## Cerebrospinal fluid proteome of adults with spinal muscular atrophy type 2 or 3 before nusinersen therapy [1-310 of 1242]

Cerebrospinal fluid was collected by lumbar puncture from adults with 5q-associated spinal muscular atrophy (SMA) type 2 or 3 just before their first intrathecal dose of nusinersen. SMA is caused by loss of the SMN1 gene and leads to degeneration of spinal motor neurons. Cells were spun out and the cell-free fluid was analysed by isobaric-tag (TMT) mass spectrometry after peptide fractionation.

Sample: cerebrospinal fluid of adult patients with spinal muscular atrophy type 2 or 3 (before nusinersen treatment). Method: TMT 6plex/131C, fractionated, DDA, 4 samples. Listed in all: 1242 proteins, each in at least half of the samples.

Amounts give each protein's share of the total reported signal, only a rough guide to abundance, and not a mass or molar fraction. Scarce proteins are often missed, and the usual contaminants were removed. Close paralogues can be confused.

| Gene name | Accession | Name | Abundance (ppm) |
| --- | --- | --- | --- |
| ALB | P02768 | Albumin | 410000 |
| TF | P02787 | Serotransferrin | 64000 |
| C3 | P01024 | Complement C3 | 25000 |
| SERPINA1 | P01009 | Alpha-1-antitrypsin | 20000 |
| APOA1 | P02647 | Apolipoprotein A-I | 14000 |
| P0DOX5 | P0DOX5 | Immunoglobulin gamma-1 heavy chain | 14000 |
| APOE | P02649 | Apolipoprotein E | 13000 |
| C4B | P0C0L5 | Complement C4-B | 13000 |
| A2M | P01023 | Alpha-2-macroglobulin | 11000 |
| CP | P00450 | Ceruloplasmin | 9300 |
| FN1 | P02751 | Fibronectin | 8800 |
| CLU | P10909 | Clusterin | 8200 |
| IGHG2 | P01859 | Immunoglobulin heavy constant gamma 2 | 7800 |
| GC | P02774 | Vitamin D-binding protein | 7300 |
| CFH | P08603 | Complement factor H | 7200 |
| GSN | P06396 | Gelsolin | 7100 |
| HPX | P02790 | Hemopexin | 5500 |
| HP | P00738 | Haptoglobin | 5500 |
| P0DOX7 | P0DOX7 | Immunoglobulin kappa light chain | 5100 |
| PTGDS | P41222 | Prostaglandin-H2 D-isomerase | 5000 |
| CFB | P00751 | Complement factor B | 4900 |
| IGLL5/IGLC1 | P0DOX8 | Immunoglobulin lambda-1 light chain | 4800 |
| TTR | P02766 | Transthyretin | 4700 |
| SERPINC1 | P01008 | Antithrombin-III | 4700 |
| CLSTN1 | O94985 | Calsyntenin-1 | 4600 |
| SCG3 | Q8WXD2 | Secretogranin-3 | 4500 |
| CNTN1 | Q12860 | Contactin-1 | 4500 |
| ENPP2 | Q13822 | Autotaxin | 4100 |
| KNG1 | P01042 | Kininogen-1 | 4000 |
| FGA | P02671 | Fibrinogen alpha chain | 4000 |
| IGHA1 | P01876 | Immunoglobulin heavy constant alpha 1 | 3900 |
| PLG | P00747 | Plasminogen | 3800 |
| FGB | P02675 | Fibrinogen beta chain | 3700 |
| SPARCL1 | Q14515 | SPARC-like protein 1 | 3600 |
| SERPINA3 | P01011 | Alpha-1-antichymotrypsin | 3400 |
| CHGB | P05060 | Secretogranin-1 | 3400 |
| F2 | P00734 | Prothrombin | 3400 |
| C7 | P10643 | Complement component C7 | 3300 |
| CHL1 | O00533 | Neural cell adhesion molecule L1-like protein | 3200 |
| NCAM1 | P13591 | Neural cell adhesion molecule 1 | 3100 |
| AGT | P01019 | Angiotensinogen | 3100 |
| NELL2 | Q99435 | Protein kinase C-binding protein NELL2 | 3000 |
| SERPING1 | P05155 | Plasma protease C1 inhibitor | 2900 |
| APOA4 | P06727 | Apolipoprotein A-IV | 2800 |
| NRCAM | Q92823 | Neuronal cell adhesion molecule | 2800 |
| SERPINF1 | P36955 | Pigment epithelium-derived factor | 2800 |
| C1S | P09871 | Complement C1s subcomponent | 2700 |
| ORM1 | P02763 | Alpha-1-acid glycoprotein 1 | 2700 |
| APLP1 | P51693 | Amyloid beta precursor like protein 1 | 2600 |
| APP | P05067 | Amyloid-beta precursor protein | 2500 |
| APOH | P02749 | Beta-2-glycoprotein 1 | 2400 |
| C5 | P01031 | Complement C5 | 2400 |
| AFM | P43652 | Afamin | 2300 |
| FBLN1 | P23142 | Fibulin-1 | 2300 |
| PROS1 | P07225 | Vitamin K-dependent protein S | 2200 |
| C1R | P00736 | Complement C1r subcomponent | 2200 |
| FGG | P02679 | Fibrinogen gamma chain | 2200 |
| CNDP1 | Q96KN2 | Beta-Ala-His dipeptidase | 2200 |
| IGLC3 | P0DOY3 | Immunoglobulin lambda constant 3 | 2100 |
| VTN | P04004 | Vitronectin | 2100 |
| F5 | P12259 | Coagulation factor V | 2000 |
| ITIH4 | Q14624 | Inter-alpha-trypsin inhibitor heavy chain H4 | 1900 |
| NPC2 | P61916 | NPC intracellular cholesterol transporter 2 | 1800 |
| COL6A1 | P12109 | Collagen alpha-1(VI) chain | 1800 |
| AHSG | P02765 | Alpha-2-HS-glycoprotein | 1800 |
| ITIH2 | P19823 | Inter-alpha-trypsin inhibitor heavy chain H2 | 1700 |
| FCGBP | Q9Y6R7 | IgGFc-binding protein | 1700 |
| DKK3 | Q9UBP4 | Dickkopf-related protein 3 | 1700 |
| RELN | P78509 | Reelin | 1600 |
| CHGA | P10645 | Chromogranin-A | 1600 |
| LGALS3BP | Q08380 | Galectin-3-binding protein | 1600 |
| CNTN2 | Q02246 | Contactin-2 | 1600 |
| C9 | P02748 | Complement component C9 | 1600 |
| FAT2 | Q9NYQ8 | Protocadherin Fat 2 | 1600 |
| COL1A1 | P02452 | Collagen alpha-1(I) chain | 1500 |
| CTSD | P07339 | Cathepsin D | 1500 |
| EFEMP1 | Q12805 | EGF-containing fibulin-like extracellular matrix protein 1 | 1500 |
| APOD | P05090 | Apolipoprotein D | 1500 |
| NEO1 | Q92859 | Neogenin | 1500 |
| IGHG4 | P01861 | Immunoglobulin heavy constant gamma 4 | 1400 |
| OGN | P20774 | Mimecan | 1400 |
| CPE | P16870 | Carboxypeptidase E | 1400 |
| APOA2 | P02652 | Apolipoprotein A-II | 1400 |
| CFI | P05156 | Complement factor I | 1300 |
| CACNA2D1 | P54289 | Voltage-dependent calcium channel subunit alpha-2/delta-1 | 1300 |
| TGFBI | Q15582 | Transforming growth factor-beta-induced protein ig-h3 | 1300 |
| NRXN1 | Q9ULB1 | Neurexin-1 | 1300 |
| ALCAM | Q13740 | CD166 antigen | 1300 |
| AZGP1 | P25311 | Zinc-alpha-2-glycoprotein | 1300 |
| KLKB1 | P03952 | Plasma kallikrein | 1300 |
| NCAM2 | O15394 | Neural cell adhesion molecule 2 | 1300 |
| CRTAC1 | Q9NQ79 | Cartilage acidic protein 1 | 1300 |
| SIRPA/SIRPB1 | P78324 | Tyrosine-protein phosphatase non-receptor type substrate 1 | 1300 |
| A1BG | P04217 | Alpha-1B-glycoprotein | 1200 |
| C6 | P13671 | Complement component C6 | 1200 |
| IGFBP7 | Q16270 | Insulin-like growth factor-binding protein 7 | 1200 |
| NRXN3 | Q9Y4C0 | Neurexin-3 | 1200 |
| MMP2 | P08253 | 72 kDa type IV collagenase | 1200 |
| LSAMP | Q13449 | Limbic system-associated membrane protein | 1200 |
| NFASC | O94856 | Neurofascin | 1200 |
| ATRN | O75882 | Attractin | 1100 |
| MEGF8 | Q7Z7M0 | Multiple epidermal growth factor-like domains protein 8 | 1100 |
| PCOLCE | Q15113 | Procollagen C-endopeptidase enhancer 1 | 1100 |
| APLP2 | Q06481 | Amyloid beta precursor like protein 2 | 1100 |
| SERPIND1 | P05546 | Heparin cofactor 2 | 1100 |
| PSAP | P07602 | Prosaposin | 1100 |
| SERPINF2 | P08697 | Alpha-2-antiplasmin | 1100 |
| EPHA4 | P54764 | Ephrin type-A receptor 4 | 1100 |
| CHI3L1 | P36222 | Chitinase-3-like protein 1 | 1100 |
| PKM | P14618 | Pyruvate kinase PKM | 1000 |
| HRG | P04196 | Histidine-rich glycoprotein | 1000 |
| PTPRZ1 | P23471 | Receptor-type tyrosine-protein phosphatase zeta | 1000 |
| CLEC3B | P05452 | Tetranectin | 1000 |
| NRXN2 | Q9P2S2 | Neurexin-2 | 990 |
| ITIH1 | P19827 | Inter-alpha-trypsin inhibitor heavy chain H1 | 970 |
| C2 | P06681 | Complement C2 | 960 |
| BCAN | Q96GW7 | Brevican core protein | 960 |
| CST3 | P01034 | Cystatin-C | 960 |
| SEMA7A | O75326 | Semaphorin-7A | 940 |
| LDHB | P07195 | L-lactate dehydrogenase B chain | 910 |
| NPTX1 | Q15818 | Neuronal pentraxin-1 | 900 |
| PAM | P19021 | Peptidyl-glycine alpha-amidating monooxygenase | 880 |
| COL6A3 | P12111 | Collagen alpha-3(VI) chain | 870 |
| CD163 | Q86VB7 | Scavenger receptor cysteine-rich type 1 protein M130 | 870 |
| IGHG3 | P01860 | Immunoglobulin heavy constant gamma 3 | 860 |
| CD55 | P08174 | Complement decay-accelerating factor | 860 |
| AMBP | P02760 | Protein AMBP | 850 |
| COL1A2 | P08123 | Collagen alpha-2(I) chain | 830 |
| ALDOA | P04075 | Fructose-bisphosphate aldolase A | 820 |
| HSPG2 | P98160 | Basement membrane-specific heparan sulfate proteoglycan core protein | 810 |
| LRP1 | Q07954 | Prolow-density lipoprotein receptor-related protein 1 | 790 |
| TIMP2 | P16035 | Metalloproteinase inhibitor 2 | 780 |
| IGHM | P01871 | Immunoglobulin heavy constant mu | 770 |
| IGKC | P01834 | Immunoglobulin kappa constant | 750 |
| B4GAT1 | O43505 | Beta-1,4-glucuronyltransferase 1 | 740 |
| SPP1 | P10451 | Osteopontin | 730 |
| CD59 | P13987 | CD59 glycoprotein | 730 |
| IGKV4-1 | P06312 | Immunoglobulin kappa variable 4-1 | 730 |
| MCAM | P43121 | Cell surface glycoprotein MUC18 | 730 |
| ITIH5 | Q86UX2 | Inter-alpha-trypsin inhibitor heavy chain H5 | 730 |
| MDH1 | P40925 | Malate dehydrogenase, cytoplasmic | 720 |
| SERPINA4 | P29622 | Kallistatin | 720 |
| CD14 | P08571 | Monocyte differentiation antigen CD14 | 720 |
| LTBP4 | Q8N2S1 | Latent-transforming growth factor beta-binding protein 4 | 710 |
| IGHV3-30-5/IGHV3-30 | P0DP03 | Immunoglobulin heavy variable 3-30-5 | 710 |
| NTM | Q9P121 | Neurotrimin | 700 |
| C8A | P07357 | Complement component C8 alpha chain | 700 |
| CADM3 | Q8N126 | Cell adhesion molecule 3 | 690 |
| RNASE1 | P07998 | Ribonuclease pancreatic | 690 |
| VGF | O15240 | Neurosecretory protein VGF | 670 |
| DCN | P07585 | Decorin | 660 |
| C8B | P07358 | Complement component C8 beta chain | 650 |
| CALR | P27797 | Calreticulin | 650 |
| OPCML | Q14982 | Opioid-binding protein/cell adhesion molecule | 630 |
| SOD1 | P00441 | Superoxide dismutase [Cu-Zn] | 620 |
| POMGNT1 | Q8WZA1 | Protein O-linked-mannose beta-1,2-N-acetylglucosaminyltransferase 1 | 620 |
| ECM2 | O94769 | Extracellular matrix protein 2 | 600 |
| FBN1 | P35555 | Fibrillin-1 | 600 |
| GOT1 | P17174 | Aspartate aminotransferase, cytoplasmic | 590 |
| PLXDC2 | Q6UX71 | Plexin domain-containing protein 2 | 590 |
| NID1 | P14543 | Nidogen-1 | 590 |
| SERPINA6 | P08185 | Corticosteroid-binding globulin | 580 |
| PLTP | P55058 | Phospholipid transfer protein | 580 |
| QSOX1 | O00391 | Sulfhydryl oxidase 1 | 580 |
| HSPA5 | P11021 | Endoplasmic reticulum chaperone BiP | 580 |
| PTN | P21246 | Pleiotrophin | 580 |
| C1QC | P02747 | Complement C1q subcomponent subunit C | 570 |
| PPIB | P23284 | Peptidyl-prolyl cis-trans isomerase B | 560 |
| F12 | P00748 | Coagulation factor XII | 560 |
| WFIKKN2 | Q8TEU8 | WAP, Kazal, immunoglobulin, Kunitz and NTR domain-containing protein 2 | 550 |
| HABP2 | Q14520 | Factor VII-activating protease | 540 |
| SCG2 | P13521 | Secretogranin-2 | 540 |
| ECM1 | Q16610 | Extracellular matrix protein 1 | 530 |
| P0DOX2 | P0DOX2 | Immunoglobulin alpha-2 heavy chain | 530 |
| DAG1 | Q14118 | Dystroglycan 1 | 520 |
| ORM2 | P19652 | Alpha-1-acid glycoprotein 2 | 520 |
| BPNT2 | Q9NX62 | Golgi-resident adenosine 3',5'-bisphosphate 3'-phosphatase | 520 |
| OMD | Q99983 | Osteomodulin | 520 |
| SEZ6L | Q9BYH1 | Seizure 6-like protein | 510 |
| LAMA2 | P24043 | Laminin subunit alpha-2 | 500 |
| IL6ST | P40189 | Interleukin-6 receptor subunit beta | 500 |
| MAN1A1 | P33908 | Mannosyl-oligosaccharide 1,2-alpha-mannosidase IA | 500 |
| PRG4 | Q92954 | Proteoglycan 4 | 500 |
| NCAN | O14594 | Neurocan core protein | 500 |
| NUCB1 | Q02818 | Nucleobindin-1 | 490 |
| CNTNAP4 | Q9C0A0 | Contactin-associated protein-like 4 | 480 |
| MAN2A2 | P49641 | Alpha-mannosidase 2x | 480 |
| SERPINA7 | P05543 | Thyroxine-binding globulin | 480 |
| TNXB | P22105 | Tenascin-X | 480 |
| C1QB | P02746 | Complement C1q subcomponent subunit B | 480 |
| SERPINI1 | Q99574 | Neuroserpin | 470 |
| TGOLN2 | O43493 | Trans-Golgi network integral membrane protein 2 | 470 |
| ALDOC | P09972 | Fructose-bisphosphate aldolase C | 460 |
| ACTG1/ACTB | P63261 | Actin, cytoplasmic 2 | 460 |
| THY1 | P04216 | Thy-1 membrane glycoprotein | 460 |
| VCAN | P13611 | Versican core protein | 460 |
| IGHV3-7 | P01780 | Immunoglobulin heavy variable 3-7 | 460 |
| SEZ6 | Q53EL9 | Seizure protein 6 homolog | 460 |
| KLK6 | Q92876 | Kallikrein-6 | 450 |
| GAPDH | P04406 | Glyceraldehyde-3-phosphate dehydrogenase | 450 |
| RNASET2 | O00584 | Ribonuclease T2 | 450 |
| FSTL1 | Q12841 | Follistatin-related protein 1 | 440 |
| PON1 | P27169 | Serum paraoxonase/arylesterase 1 | 440 |
| COL3A1 | P02461 | Collagen alpha-1(III) chain | 440 |
| PEBP1 | P30086 | Phosphatidylethanolamine-binding protein 1 | 430 |
| C1QA | P02745 | Complement C1q subcomponent subunit A | 430 |
| SPARC | P09486 | SPARC | 430 |
| IGKV3-20 | P01619 | Immunoglobulin kappa variable 3-20 | 420 |
| CADM1 | Q9BY67 | Cell adhesion molecule 1 | 420 |
| SOD3 | P08294 | Extracellular superoxide dismutase [Cu-Zn] | 420 |
| IGHV3-15 | A0A0B4J1V0 | Immunoglobulin heavy variable 3-15 | 410 |
| GPX3 | P22352 | Glutathione peroxidase 3 | 400 |
| BTD | P43251 | Biotinidase | 400 |
| OLFML3 | Q9NRN5 | Olfactomedin-like protein 3 | 400 |
| APOC1 | P02654 | Apolipoprotein C-I | 400 |
| PRKCSH | P14314 | Glucosidase 2 subunit beta | 400 |
| APOB | P04114 | Apolipoprotein B-100 | 390 |
| ENO1 | P06733 | Alpha-enolase | 390 |
| CADM2 | Q8N3J6 | Cell adhesion molecule 2 | 390 |
| CTSF | Q9UBX1 | Cathepsin F | 390 |
| CDH2 | P19022 | Cadherin-2 | 390 |
| PGLYRP2 | Q96PD5 | N-acetylmuramoyl-L-alanine amidase | 390 |
| LMAN2 | Q12907 | Vesicular integral-membrane protein VIP36 | 380 |
| TIMP1 | P01033 | Metalloproteinase inhibitor 1 | 380 |
| FAM3C | Q92520 | Protein FAM3C | 380 |
| CFHR1 | Q03591 | Complement factor H-related protein 1 | 370 |
| ROBO1 | Q9Y6N7 | Roundabout homolog 1 | 370 |
| B2M | P61769 | Beta-2-microglobulin | 360 |
| NID2 | Q14112 | Nidogen-2 | 360 |
| LAMC1 | P11047 | Laminin subunit gamma-1 | 360 |
| HEXB | P07686 | Beta-hexosaminidase subunit beta | 360 |
| PLXNB2 | O15031 | Plexin-B2 | 360 |
| IGKV2-30 | P06310 | Immunoglobulin kappa variable 2-30 | 350 |
| COL18A1 | P39060 | Collagen alpha-1(XVIII) chain | 350 |
| PRCP | P42785 | Lysosomal Pro-X carboxypeptidase | 350 |
| GDA | Q9Y2T3 | Guanine deaminase | 340 |
| VCAM1 | P19320 | Vascular cell adhesion protein 1 | 340 |
| F10 | P00742 | Coagulation factor X | 340 |
| CNTN4 | Q8IWV2 | Contactin-4 | 340 |
| MEGF10 | Q96KG7 | Multiple epidermal growth factor-like domains protein 10 | 340 |
| CNTN6 | Q9UQ52 | Contactin-6 | 340 |
| LYZ | P61626 | Lysozyme C | 340 |
| CTBS | Q01459 | Di-N-acetylchitobiase | 340 |
| PTPRD | P23468 | Receptor-type tyrosine-protein phosphatase delta | 330 |
| PEBP4 | Q96S96 | Phosphatidylethanolamine-binding protein 4 | 330 |
| MSN | P26038 | Moesin | 330 |
| GRIA4 | P48058 | Glutamate receptor 4 | 330 |
| IGHV4-34 | P06331 | Immunoglobulin heavy variable 4-34 | 330 |
| FSTL4 | Q6MZW2 | Follistatin-related protein 4 | 330 |
| HSP90B1 | P14625 | Endoplasmin | 330 |
| GM2A | P17900 | Ganglioside GM2 activator | 320 |
| IGKV2-40/IGKV2D-40 | A0A087WW87 | Immunoglobulin kappa variable 2-40 | 320 |
| L1CAM | P32004 | Neural cell adhesion molecule L1 | 320 |
| NEGR1 | Q7Z3B1 | Neuronal growth regulator 1 | 310 |
| TPP1 | O14773 | Tripeptidyl-peptidase 1 | 310 |
| NBL1 | P41271 | Neuroblastoma suppressor of tumorigenicity 1 | 310 |
| HEXA | P06865 | Beta-hexosaminidase subunit alpha | 310 |
| PTPRG | P23470 | Receptor-type tyrosine-protein phosphatase gamma | 310 |
| MRC1 | P22897 | Macrophage mannose receptor 1 | 300 |
| RGMA | Q96B86 | Repulsive guidance molecule A | 300 |
| SEMA4B | Q9NPR2 | Semaphorin-4B | 300 |
| FBLN2 | P98095 | Fibulin-2 | 300 |
| CTSL | P07711 | Procathepsin L | 300 |
| GFRA2 | O00451 | GDNF family receptor alpha-2 | 300 |
| SORL1 | Q92673 | Sortilin-related receptor | 300 |
| CD44 | P16070 | CD44 antigen | 290 |
| CPVL | Q9H3G5 | Probable serine carboxypeptidase CPVL | 290 |
| CTSH | P09668 | Pro-cathepsin H | 290 |
| NICOL1 | Q5BLP8 | NELL2-interacting cell ontogeny regulator 1 | 280 |
| TPI1 | P60174 | Triosephosphate isomerase | 280 |
| VSTM2A | Q8TAG5 | V-set and transmembrane domain-containing protein 2A | 280 |
| PTPRS | Q13332 | Receptor-type tyrosine-protein phosphatase S | 280 |
| CPB2 | Q96IY4 | Carboxypeptidase B2 | 280 |
| CADM4 | Q8NFZ8 | Cell adhesion molecule 4 | 270 |
| CACHD1 | Q5VU97 | VWFA and cache domain-containing protein 1 | 270 |
| CDH15 | P55291 | Cadherin-15 | 270 |
| C4BPA | P04003 | C4b-binding protein alpha chain | 270 |
| RNASE4 | P34096 | Ribonuclease 4 | 270 |
| NRP1 | O14786 | Neuropilin-1 | 270 |
| SEMA6D | Q8NFY4 | Semaphorin-6D | 270 |
| APOL1 | O14791 | Apolipoprotein L1 | 270 |
| IGSF8 | Q969P0 | Immunoglobulin superfamily member 8 | 270 |
| MANBA | O00462 | Beta-mannosidase | 270 |
| IGFBP5 | P24593 | Insulin-like growth factor-binding protein 5 | 260 |
| CSF1R | P07333 | Macrophage colony-stimulating factor 1 receptor | 260 |
| PI16 | Q6UXB8 | Peptidase inhibitor 16 | 260 |
| C4A | P0C0L4 | Complement C4-A | 260 |
| C8G | P07360 | Complement component C8 gamma chain | 260 |
| CTSB | P07858 | Cathepsin B | 260 |
| GOLM1 | Q8NBJ4 | Golgi membrane protein 1 | 250 |
| LAMB1 | P07942 | Laminin subunit beta-1 | 250 |
| PAPLN | O95428 | Papilin | 250 |
| GALNT2 | Q10471 | Polypeptide N-acetylgalactosaminyltransferase 2 | 250 |
| IGLV1-51 | P01701 | Immunoglobulin lambda variable 1-51 | 250 |
| RARRES2 | Q99969 | Retinoic acid receptor responder protein 2 | 250 |
| LUM | P51884 | Lumican | 250 |
| PGK1 | P00558 | Phosphoglycerate kinase 1 | 250 |
| OMG | P23515 | Oligodendrocyte-myelin glycoprotein | 240 |
| ADAM22 | Q9P0K1 | Disintegrin and metalloproteinase domain-containing protein 22 | 240 |
| PRDX2 | P32119 | Peroxiredoxin-2 | 240 |
| IGKV1-8/IGKV1-9 | A0A0C4DH67 | Immunoglobulin kappa variable 1-8 | 240 |
| CPQ | Q9Y646 | Carboxypeptidase Q | 240 |
| SIAE | Q9HAT2 | Sialate O-acetylesterase | 240 |
| SPOCK1 | Q08629 | Testican-1 | 240 |
| IGHV1-69 | P01742 | Immunoglobulin heavy variable 1-69 | 240 |
| SERPINA5 | P05154 | Plasma serine protease inhibitor | 240 |
| CDH13 | P55290 | Cadherin-13 | 240 |
| SPON1 | Q9HCB6 | Spondin-1 | 240 |
| ADGRL3 | Q9HAR2 | Adhesion G protein-coupled receptor L3 | 240 |
| IGKV3-15/IGKV3D-7 | P01624 | Immunoglobulin kappa variable 3-15 | 230 |

Like any CSF sample, this one is led by proteins that filter in from blood, such as albumin, transferrin, complement factors, immunoglobulins and protease inhibitors. Proteins made in the brain and its coverings, including prostaglandin-H2 D-isomerase, transthyretin, secretogranins and the neural adhesion molecules contactin-1, NCAM1, CHL1 and NRCAM, follow close behind. Relative levels partly reflect how much blood protein crosses into the CSF in each patient. Values are each protein's share of the total measured intensity, not absolute amounts.